Drosophila melanogaster Cpr49Aa – Cuticular protein 49Aa [A8DRW0]

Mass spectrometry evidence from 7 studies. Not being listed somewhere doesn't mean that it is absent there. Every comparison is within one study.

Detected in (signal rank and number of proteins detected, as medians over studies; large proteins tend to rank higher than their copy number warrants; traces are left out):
- female reproductive tract — rank 29 of 1700 (1 study)
- head — rank 290 of 5300 (3 studies, 180 to 580)
- whole body — rank 510 of 3100 (3 studies, 350 to 850)

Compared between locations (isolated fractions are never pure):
- jump muscle vs flight muscle, in Drosophila melanogaster: 2.3-fold higher (n=2)